ARID1B (AT-rich interaction domain 1B), Chlorocebus sabaeus

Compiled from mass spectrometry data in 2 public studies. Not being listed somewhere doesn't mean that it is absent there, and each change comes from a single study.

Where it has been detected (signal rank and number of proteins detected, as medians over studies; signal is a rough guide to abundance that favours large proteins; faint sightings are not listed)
Vero E6 cells (Chlorocebus sabaeus with Severe acute respiratory syndrome coronavirus 2)  rank 3200 of 6100 (1 study)
Vero E6 cells  rank 3200 of 6100 (1 study)
COS-7 cells  rank 3800 of 7900 (1 study)